# Cytoplasmic proteome of leukemic mouse bone marrow cells co-cultured with marrow endothelial cells, vehicle 3 days (rows 1–200 of 8017)

Bone marrow from mice carrying Idh1 R132H, Npm1c and Nras G12D mutations, a model of acute myeloid leukemia, was pooled and grown on bone marrow endothelial cells. The cultures were given DMSO vehicle for 3 days. Cells were then fractionated with a commercial kit, and this page covers the cytoplasmic fraction.

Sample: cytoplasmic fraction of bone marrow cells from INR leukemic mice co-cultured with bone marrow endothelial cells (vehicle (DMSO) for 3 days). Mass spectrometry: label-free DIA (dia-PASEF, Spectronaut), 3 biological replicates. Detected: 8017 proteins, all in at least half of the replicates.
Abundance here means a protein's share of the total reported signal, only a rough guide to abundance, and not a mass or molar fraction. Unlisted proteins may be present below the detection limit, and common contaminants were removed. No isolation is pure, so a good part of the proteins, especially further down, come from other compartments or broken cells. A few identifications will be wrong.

| rank | gene name | protein | share (%) | known location |
| --- | --- | --- | --- | --- |
| 1 | Hsp90ab1 | Heat shock protein HSP 90-beta | 0.76 | cytoplasm and melanosome |
| 2 | Tubb4b | Tubulin beta-4B chain | 0.62 | cytoplasm and cytoskeleton |
| 3 | Hspa8 | Heat shock cognate 71 kDa protein | 0.6 | cytoplasm and melanosome |
| 4 | Pkm | Pyruvate kinase PKM | 0.6 | cytoplasm and nucleus |
| 5 | Eef1a1 | Elongation factor 1-alpha 1 | 0.59 | cytoplasm and nucleus |
| 6 | Vim | Vimentin | 0.58 | cytoplasm and cytoskeleton |
| 7 | Tuba1b | Tubulin alpha-1B chain | 0.58 | cytoplasm and cytoskeleton |
| 8 | Ppia | Peptidyl-prolyl cis-trans isomerase A | 0.54 | cytoplasm and secreted |
| 9 | Eno1 | Alpha-enolase | 0.46 | cytoplasm and cell membrane |
| 10 | Ldha | L-lactate dehydrogenase A chain | 0.43 | cytoplasm |
| 11 | Rps3 | Small ribosomal subunit protein uS3 | 0.42 | cytoplasm and nucleus |
| 12 | Rps9 | Small ribosomal subunit protein uS4 | 0.42 | cytoplasm and nucleus |
| 13 | Gapdh | Glyceraldehyde-3-phosphate dehydrogenase | 0.42 | cytoplasm and cytosol |
| 14 | Rps18 | Small ribosomal subunit protein uS13 | 0.41 | cytoplasm |
| 15 | Tubb5 | Tubulin beta-5 chain | 0.4 | cytoplasm and cytoskeleton |
| 16 | Eef2 | Elongation factor 2 | 0.39 | cytoplasm and nucleus |
| 17 | Rps25 | Small ribosomal subunit protein eS25 | 0.38 | cytoplasm |
| 18 | Rpl6 | Large ribosomal subunit protein eL6 | 0.38 | cytoplasm and cytosol |
| 19 | Tkt | Transketolase | 0.37 |  |
| 20 | Aldoa | Fructose-bisphosphate aldolase A | 0.37 | cytoplasm and myofibril |
| 21 | Tagln2 | Transgelin-2 | 0.35 |  |
| 22 | Nme1 | Nucleoside diphosphate kinase A | 0.35 | cytoplasm and nucleus |
| 23 | Pgam1 | Phosphoglycerate mutase 1 | 0.34 |  |
| 24 | Rps15a | Small ribosomal subunit protein uS8 | 0.34 | cytoplasm and nucleus |
| 25 | Rpl15 | Large ribosomal subunit protein eL15 | 0.34 | cytoplasm |
| 26 | Rpsa | Small ribosomal subunit protein uS2 | 0.33 | cell membrane and cytoplasm |
| 27 | Cfl1 | Cofilin-1 | 0.33 | nucleus and cytoplasm |
| 28 | Actb | Actin, cytoplasmic 1 | 0.33 | cytoplasm and cytoskeleton |
| 29 | Ran | GTP-binding nuclear protein Ran | 0.33 | nucleus and cytoplasm |
| 30 | Prdx1 | Peroxiredoxin-1 | 0.33 | cytoplasm |
| 31 | Ncl | Nucleolin | 0.32 | nucleus and nucleolus |
| 32 | Ywhaz | 14-3-3 protein zeta/delta | 0.32 | cytoplasm and melanosome |
| 33 | Rdx | Radixin | 0.32 | cell membrane and cytoplasm |
| 34 | Rps4x | Small ribosomal subunit protein eS4 | 0.31 | cytoplasm and nucleus |
| 35 | Ptma | Prothymosin alpha | 0.31 | nucleus |
| 36 | Pfn1 | Profilin-1 | 0.3 | cytoplasm and cytoskeleton |
| 37 | Tpi1 | Triosephosphate isomerase | 0.3 | cytoplasm |
| 38 | Pgk1 | Phosphoglycerate kinase 1 | 0.3 | cytoplasm and cytosol |
| 39 | Rack1 | Small ribosomal subunit protein RACK1 | 0.3 | cell membrane and cytoplasm |
| 40 | Rpl8 | Large ribosomal subunit protein uL2 | 0.3 | cytoplasm |
| 41 | Rps8 | Small ribosomal subunit protein eS8 | 0.3 | cytoplasm and membrane |
| 42 | Rpl12 | Large ribosomal subunit protein uL11 | 0.29 | cytoplasm |
| 43 | Rpl7 | Large ribosomal subunit protein uL30 | 0.29 | cytoplasm |
| 44 | Anxa2 | Annexin A2 | 0.29 | secreted and extracellular space |
| 45 | Rplp2 | Large ribosomal subunit protein P2 | 0.28 |  |
| 46 | Rpl18 | Large ribosomal subunit protein eL18 | 0.28 | cytoplasm and cytosol |
| 47 | Rpl13 | Large ribosomal subunit protein eL13 | 0.28 | cytoplasm |
| 48 | Rps3a | Small ribosomal subunit protein eS1 | 0.28 | cytoplasm and nucleus |
| 49 | Rpl23a | Large ribosomal subunit protein uL23 | 0.27 | cytoplasm and nucleus |
| 50 | H1-3 | Histone H1.3 | 0.27 | nucleus and chromosome |
| 51 | Lcp1 | Plastin-2 | 0.27 | cytoplasm and cytoskeleton |
| 52 | Nup85 | Nuclear pore complex protein Nup85 | 0.27 | nucleus and nuclear pore complex |
| 53 | Hsp90aa1 | Heat shock protein HSP 90-alpha | 0.27 | nucleus and cytoplasm |
| 54 | H2ac4/H2ac6/H2ac7/… | Histone H2A type 1-B | 0.27 | nucleus and chromosome |
| 55 | Pabpc1 | Polyadenylate-binding protein 1 | 0.26 | cytoplasm and stress granule |
| 56 | Pls3 | Plastin-3 | 0.26 | cytoplasm |
| 57 | Eif4a2 | Eukaryotic initiation factor 4A-II | 0.26 |  |
| 58 | Rps14 | Small ribosomal subunit protein uS11 | 0.26 | cytoplasm and nucleus |
| 59 | Rpl11 | Large ribosomal subunit protein uL5 | 0.26 | nucleus and nucleolus |
| 60 | Lgals1 | Galectin-1 | 0.26 | secreted and extracellular space |
| 61 | Rpl26 | Large ribosomal subunit protein uL24 | 0.25 | cytoplasm |
| 62 | Arhgdia | Rho GDP-dissociation inhibitor 1 | 0.25 | cytoplasm |
| 63 | Rpl27a | Large ribosomal subunit protein uL15 | 0.24 | cytoplasm |
| 64 | Eef1g | Elongation factor 1-gamma | 0.24 |  |
| 65 | Rps2 | Small ribosomal subunit protein uS5 | 0.24 | cytoplasm and nucleus |
| 66 | Rpl31 | Large ribosomal subunit protein eL31 | 0.24 | cytoplasm |
| 67 | Rpl4 | Large ribosomal subunit protein uL4 | 0.24 | cytoplasm |
| 68 | Gpx1 | Glutathione peroxidase 1 | 0.23 | cytoplasm and mitochondrion |
| 69 | Mif | Macrophage migration inhibitory factor | 0.23 | secreted and cytoplasm |
| 70 | Tubb2a | Tubulin beta-2A chain | 0.23 | cytoplasm and cytoskeleton |
| 71 | Ywhab | 14-3-3 protein beta/alpha | 0.23 | cytoplasm and melanosome |
| 72 | Rps27a | Ubiquitin-ribosomal protein eS31 fusion protein | 0.23 | cytoplasm and nucleus |
| 73 | Dbi | Acyl-CoA-binding protein | 0.23 | endoplasmic reticulum and Golgi |
| 74 | Vcp | Transitional endoplasmic reticulum ATPase | 0.22 | cytoplasm and cytosol |
| 75 | Rpl22 | Large ribosomal subunit protein eL22 | 0.22 | cytoplasm |
| 76 | Rpl24 | Large ribosomal subunit protein eL24 | 0.22 | cytoplasm |
| 77 | Rps16 | Small ribosomal subunit protein uS9 | 0.22 | cytoplasm and nucleus |
| 78 | Rps20 | Small ribosomal subunit protein uS10 | 0.22 | cytoplasm |
| 79 | Cct3 | T-complex protein 1 subunit gamma | 0.21 | cytoplasm |
| 80 | Rpl35 | Large ribosomal subunit protein uL29 | 0.21 | cytoplasm |
| 81 | Set | Protein SET | 0.21 | cytoplasm and cytosol |
| 82 | Calm1/Calm2/Calm3 | Calmodulin-1 | 0.21 | cytoplasm and cytoskeleton |
| 83 | Tln1 | Talin-1 | 0.21 | cell projection and ruffle membrane |
| 84 | Rps19 | Small ribosomal subunit protein eS19 | 0.21 | cytoplasm and nucleus |
| 85 | Arpc4 | Actin-related protein 2/3 complex subunit 4 | 0.21 | cytoplasm and cytoskeleton |
| 86 | Rps13 | Small ribosomal subunit protein uS15 | 0.21 | cytoplasm and nucleus |
| 87 | H4c1 | Histone H4 | 0.2 | nucleus and chromosome |
| 88 | Rpl10a | Large ribosomal subunit protein uL1 | 0.2 | cytoplasm |
| 89 | Hnrnpa3 | Heterogeneous nuclear ribonucleoprotein A3 | 0.2 | nucleus |
| 90 | Rps6 | Small ribosomal subunit protein eS6 | 0.2 | cytoplasm and nucleus |
| 91 | Rpl3 | Large ribosomal subunit protein uL3 | 0.2 | nucleus and nucleolus |
| 92 | Prdx2 | Peroxiredoxin-2 | 0.2 | cytoplasm |
| 93 | Rps28 | Small ribosomal subunit protein eS28 | 0.2 | cytoplasm and cytosol |
| 94 | Taldo1 | Transaldolase | 0.19 | nucleus and cytoplasm |
| 95 | Myh9 | Myosin-9 | 0.19 | cytoplasm and cytoskeleton |
| 96 | H2bc7/H2bc14/H2bc3/… | Histone H2B type 1-F/J/L | 0.19 | nucleus and chromosome |
| 97 | Rpl7a | Large ribosomal subunit protein eL8 | 0.19 | cytoplasm |
| 98 | Psat1 | Phosphoserine aminotransferase | 0.19 |  |
| 99 | Phgdh | D-3-phosphoglycerate dehydrogenase | 0.19 |  |
| 100 | Gsto1 | Glutathione S-transferase omega-1 | 0.19 | cytoplasm and cytosol |
| 101 | Rps12 | Small ribosomal subunit protein eS12 | 0.19 | nucleus and nucleolus |
| 102 | Rpl19 | Large ribosomal subunit protein eL19 | 0.18 | cytoplasm |
| 103 | Tcp1 | T-complex protein 1 subunit alpha | 0.18 | cytoplasm and cytosol |
| 104 | Txn | Thioredoxin | 0.18 | nucleus and cytoplasm |
| 105 | Hmgb2 | High mobility group protein B2 | 0.18 | nucleus and chromosome |
| 106 | Gpi | Glucose-6-phosphate isomerase | 0.18 | cytoplasm and secreted |
| 107 | Uba1 | Ubiquitin-like modifier-activating enzyme 1 | 0.18 | cytoplasm and mitochondrion |
| 108 | Npm1 | Nucleophosmin | 0.18 | nucleus and nucleolus |
| 109 | Cltc | Clathrin heavy chain 1 | 0.17 | cytoplasmic vesicle membrane and membrane |
| 110 | Myl6 | Myosin light polypeptide 6 | 0.17 |  |
| 111 | Mdh1 | Malate dehydrogenase, cytoplasmic | 0.17 | cytoplasm and cytosol |
| 112 | Rpl28 | Large ribosomal subunit protein eL28 | 0.17 | cytoplasm |
| 113 | Prdx6 | Peroxiredoxin-6 | 0.17 | cytoplasm and lysosome |
| 114 | Clic1 | Chloride intracellular channel protein 1 | 0.17 | nucleus and cytoplasm |
| 115 | Coro1a | Coronin-1A | 0.17 | cytoplasm and cytoskeleton |
| 116 | Eef1d | Elongation factor 1-delta | 0.17 | nucleus |
| 117 | Psma1 | Proteasome subunit alpha type-1 | 0.17 | cytoplasm and nucleus |
| 118 | Stmn1 | Stathmin | 0.17 | cytoplasm and cytoskeleton |
| 119 | Tpm3 | Tropomyosin alpha-3 chain | 0.17 | cytoplasm and cytoskeleton |
| 120 | Rpl9 | Large ribosomal subunit protein uL6 | 0.16 | cytoplasm |
| 121 | Pgd | 6-phosphogluconate dehydrogenase, decarboxylating | 0.16 | cytoplasm |
| 122 | Eif5a | Eukaryotic translation initiation factor 5A-1 | 0.16 | cytoplasm and nucleus |
| 123 | Rps5 | Small ribosomal subunit protein uS7 | 0.16 | cytoplasm and nucleus |
| 124 | Pebp1 | Phosphatidylethanolamine-binding protein 1 | 0.16 | cytoplasm |
| 125 | Pcna | Proliferating cell nuclear antigen | 0.16 | nucleus |
| 126 | Hmgb1 | High mobility group protein B1 | 0.16 | nucleus and cytoplasm |
| 127 | Cct2 | T-complex protein 1 subunit beta | 0.16 | cytoplasm |
| 128 | Rps7 | Small ribosomal subunit protein eS7 | 0.16 | cytoplasm and cytoskeleton |
| 129 | Akr1b1 | Aldo-keto reductase family 1 member B1 | 0.15 | cytoplasm |
| 130 | Rps11 | Small ribosomal subunit protein uS17 | 0.15 | cytoplasm and nucleus |
| 131 | Rpl35a | Large ribosomal subunit protein eL33 | 0.15 | cytoplasm |
| 132 | Rpl17 | Large ribosomal subunit protein uL22 | 0.15 | cytoplasm |
| 133 | S100a10 | Protein S100-A10 | 0.15 |  |
| 134 | Ddx3x | ATP-dependent RNA helicase DDX3X | 0.15 | cell membrane and nucleus |
| 135 | Rttn | Rotatin | 0.15 | cytoplasm and cytoskeleton |
| 136 | Rpl27 | Large ribosomal subunit protein eL27 | 0.15 | cytoplasm and cytosol |
| 137 | Rps24 | Small ribosomal subunit protein eS24 | 0.15 | cytoplasm and nucleus |
| 138 | Rplp0 | Large ribosomal subunit protein uL10 | 0.15 | nucleus and cytoplasm |
| 139 | F13a1 | Coagulation factor XIII A chain | 0.15 | cytoplasm and secreted |
| 140 | Rpl5 | Large ribosomal subunit protein uL18 | 0.15 | cytoplasm and nucleus |
| 141 | Fus | RNA-binding protein FUS | 0.15 | nucleus |
| 142 | Eif4a1 | Eukaryotic initiation factor 4A-I | 0.15 | cytoplasm and perinuclear region |
| 143 | Nme2 | Nucleoside diphosphate kinase B | 0.15 | cytoplasm and cell projection |
| 144 | Abracl | Costars family protein ABRACL | 0.15 |  |
| 145 | Ahcy | Adenosylhomocysteinase | 0.15 | cytoplasm and melanosome |
| 146 | Hspa4 | Heat shock 70 kDa protein 4 | 0.14 | cytoplasm |
| 147 | Pa2g4 | Proliferation-associated protein 2G4 | 0.14 | cytoplasm and nucleus |
| 148 | Rps17 | Small ribosomal subunit protein eS17 | 0.14 | cytoplasm and nucleus |
| 149 | S100a4 | Protein S100-A4 | 0.14 | secreted and nucleus |
| 150 | Park7 | Parkinson disease protein 7 homolog | 0.14 | cell membrane and cytoplasm |
| 151 | Capza2 | F-actin-capping protein subunit alpha-2 | 0.14 |  |
| 152 | Rpl10 | Large ribosomal subunit protein uL16 | 0.14 | cytoplasm |
| 153 | Hnrnpf | Heterogeneous nuclear ribonucleoprotein F | 0.14 | nucleus and nucleoplasm |
| 154 | Psma7 | Proteasome subunit alpha type-7 | 0.14 | cytoplasm and nucleus |
| 155 | Actn1 | Alpha-actinin-1 | 0.14 | cytoplasm and cytoskeleton |
| 156 | Lta4h | Leukotriene A-4 hydrolase | 0.14 | cytoplasm |
| 157 | Rps15 | Small ribosomal subunit protein uS19 | 0.14 | cytoplasm |
| 158 | Hk3 | Hexokinase-3 | 0.14 |  |
| 159 | Sh3bgrl3 | SH3 domain-binding glutamic acid-rich-like protein 3 | 0.14 | cytoplasm and cytosol |
| 160 | Anp32b | Acidic leucine-rich nuclear phosphoprotein 32 family member B | 0.14 | nucleus |
| 161 | Psmb2 | Proteasome subunit beta type-2 | 0.13 | cytoplasm and nucleus |
| 162 | Kpnb1 | Importin subunit beta-1 | 0.13 | cytoplasm and nucleus |
| 163 | Gdi2 | Rab GDP dissociation inhibitor beta | 0.13 | cytoplasm and membrane |
| 164 | Cct8 | T-complex protein 1 subunit theta | 0.13 | cytoplasm and cytoskeleton |
| 165 | Psme1 | Proteasome activator complex subunit 1 | 0.13 |  |
| 166 | Aprt | Adenine phosphoribosyltransferase | 0.13 | cytoplasm |
| 167 | Rps21 | Small ribosomal subunit protein eS21 | 0.13 | cytoplasm and cytosol |
| 168 | Hnrnpa2b1 | Heterogeneous nuclear ribonucleoproteins A2/B1 | 0.13 | nucleus and nucleoplasm |
| 169 | Fasn | Fatty acid synthase | 0.13 | cytoplasm and melanosome |
| 170 | Rpl36 | Large ribosomal subunit protein eL36 | 0.13 | cytoplasm and cytosol |
| 171 | Arpc5 | Actin-related protein 2/3 complex subunit 5 | 0.13 | cytoplasm and cytoskeleton |
| 172 | Arpc3 | Actin-related protein 2/3 complex subunit 3 | 0.13 | cytoplasm and cytoskeleton |
| 173 | Srsf2 | Serine/arginine-rich splicing factor 2 | 0.13 | nucleus and nucleoplasm |
| 174 | Arhgdib | Rho GDP-dissociation inhibitor 2 | 0.13 | cytoplasm and cytosol |
| 175 | Flna | Filamin-A | 0.13 | cytoplasm and cell cortex |
| 176 | Rpl14 | Large ribosomal subunit protein eL14 | 0.13 | cytoplasm |
| 177 | Ywhae | 14-3-3 protein epsilon | 0.13 | nucleus and cytoplasm |
| 178 | Rps23 | Small ribosomal subunit protein uS12 | 0.13 | cytoplasm and cytosol |
| 179 | Pgls | 6-phosphogluconolactonase | 0.13 | cytoplasm |
| 180 | Tuba4a | Tubulin alpha-4A chain | 0.13 | cytoplasm and cytoskeleton |
| 181 | Tpm1 | Tropomyosin alpha-1 chain | 0.13 | cytoplasm and cytoskeleton |
| 182 | G6pdx | Glucose-6-phosphate 1-dehydrogenase X | 0.13 | cytoplasm and cytosol |
| 183 | Flnb | Filamin-B | 0.12 | cytoplasm and cell cortex |
| 184 | Capg | Macrophage-capping protein | 0.12 | nucleus and cytoplasm |
| 185 | Anp32e | Acidic leucine-rich nuclear phosphoprotein 32 family member E | 0.12 | cytoplasm and nucleus |
| 186 | Rplp1 | Large ribosomal subunit protein P1 | 0.12 |  |
| 187 | Myh11 | Myosin-11 | 0.12 | melanosome and cytoplasm |
| 188 | Cap1 | Adenylyl cyclase-associated protein 1 | 0.12 | cell membrane |
| 189 | Actr3 | Actin-related protein 3 | 0.12 | cytoplasm and cytoskeleton |
| 190 | Acacb | Acetyl-CoA carboxylase 2 | 0.12 | mitochondrion |
| 191 | Cct4 | T-complex protein 1 subunit delta | 0.12 | cytoplasm and melanosome |
| 192 | Ppp2r1a | Serine/threonine-protein phosphatase 2A 65 kDa regulatory subunit A alpha isoform | 0.12 | cytoplasm and nucleus |
| 193 | Actr2 | Actin-related protein 2 | 0.12 | cytoplasm and cytoskeleton |
| 194 | Cct7 | T-complex protein 1 subunit eta | 0.12 | cytoplasm |
| 195 | Rpl13a | Large ribosomal subunit protein uL13 | 0.12 | cytoplasm |
| 196 | S100a6 | Protein S100-A6 | 0.11 | nucleus and cytoplasm |
| 197 | H1-5 | Histone H1.5 | 0.11 | nucleus and chromosome |
| 198 | Hnrnpk | Heterogeneous nuclear ribonucleoprotein K | 0.11 | cytoplasm and nucleus |
| 199 | Gstm2 | Glutathione S-transferase Mu 2 | 0.11 | cytoplasm |
| 200 | Tmsb4x | Thymosin beta-4 | 0.11 | cytoplasm and cytoskeleton |

Chaperones, tubulins, glycolytic enzymes and many ribosomal proteins fill the top, a typical cytosolic profile. The harvested cells may include some of the endothelial feeder cells.